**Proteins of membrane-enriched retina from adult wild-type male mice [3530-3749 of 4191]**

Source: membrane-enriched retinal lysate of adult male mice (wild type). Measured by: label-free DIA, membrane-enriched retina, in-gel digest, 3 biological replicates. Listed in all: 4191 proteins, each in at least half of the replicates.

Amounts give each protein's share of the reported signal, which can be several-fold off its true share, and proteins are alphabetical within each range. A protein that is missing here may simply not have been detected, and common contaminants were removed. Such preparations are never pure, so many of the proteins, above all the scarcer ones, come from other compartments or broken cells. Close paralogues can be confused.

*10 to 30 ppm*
- Aatf
- Abca2
- Abcb1b/Abcb1a
- Abcg4
- Abhd5
- Acox3
- Acy1
- Adck1
- Adcy9
- Akap10
- Akap13
- Ankib1
- Ap3m1
- Apbb1
- Arhgap24
- Arhgap35
- Arhgef17
- Astn2
- Atp7a
- Bckdha
- Bltp2
- Bop1
- Bpnt2
- C3
- Cacna2d3
- Capn7
- Cd9
- Cdh6
- Cep68
- Chid1
- Chl1
- Chpf
- Clcn7
- Clic4
- Clip3
- Cnksr2
- Cntn6
- Coq3
- Coq9
- Cpeb2
- Cpne4
- Cpne8
- Crebbp
- Cryba2
- Ctif
- Cttnbp2
- Cul4b
- Cyp20a1
- Cyp4f3
- Dag1
- Dcaf5
- Ddrgk1
- Ddx54
- Dimt1
- Dlgap3
- Dnajb14
- Dnmt1
- Drosha
- Dus3l
- Ehhadh
- Eif2ak3
- Elac2
- Elmo2
- Engase
- Enoph1
- Exoc7
- Farp2
- Fbxo10
- Fbxo30
- Fbxw11
- Fhip2a
- Fkbp10
- Fnbp1
- Foxk1
- Fto
- Get4
- Gfra1
- Gga1
- Glmn
- Glyr1
- Gmeb2
- Gne
- Gnl3
- Golga7
- Golim4
- Gpnmb
- Grik1
- Gss
- Gtf2b
- H6pd
- Hdac6
- Heg1
- Helz
- Hip1
- Icam1
- Ighm
- Inf2
- Ints1
- Ints10
- Ints8
- Ipo11
- Ipo4
- Irf2bpl
- Itga6
- Itm2c
- Kifap3
- Lamb2
- Lgalsl
- Lrp8
- Lrrc1
- Lrrc40
- Lrrc8d
- Mab21l1/Mab21l2
- Magi1
- Magi3
- Map2k6
- Map7d1
- Mertk
- Mettl9
- Mlst8
- Mms19
- Mprip
- Mrpl15
- Mto1
- Mvk
- Naa30
- Ndst1
- Nol9
- Nom1
- Nr2e3
- Nt5c3a
- Nudt16
- Nup160
- Nup35
- Nup88
- Nyx
- Osbpl1a
- Osbpl5
- Osbpl6
- Pacs2
- Pak5
- Parp4
- Pcdh19
- Pcdh8
- Pdgfrb
- Phpt1
- Phyh
- Pitpnc1
- Pla2g6
- Plcb3
- Plcg1
- Plxnc1
- Ppef2
- Ppip5k1
- Ppm1g
- Ppp4r2
- Prkar1b
- Prkcd
- Prps2
- Prrt2
- Prrt3
- Psd3
- Psme4
- Qki
- Ranbp10
- Rapgef2
- Rasa2
- Rasa4
- Rc3h2/Rc3h1
- Rcl1
- Rfc1
- Rhpn2
- Ric1
- Rims1
- Rmnd1
- Rnf20
- Rragd/Rragc
- Rtn4ip1
- Scaf1
- Shank3
- Sipa1l1
- Slc15a2
- Slc18a2
- Slc1a1
- Slc39a10
- Slc5a3
- Slco1a4
- Smad2/Smad3/Smad9
- Snap23
- Snx16
- Sorcs3
- Srgap2
- Suco
- Syt15
- Tax1bp1
- Tbcd
- Tenm2
- Tex2
- Tgm2
- Tmem266
- Tnrc6a
- Traf3
- Trafd1
- Trim33
- Tsc2
- Ubr1
- Unk
- Urb1
- Urod
- Usp8
- Vit
- Vps4b
- Vps50
- Wdr19
- Wdr24
- Wdr47
- Wdr5
- Ythdf3
- Zc3h6
- Zranb2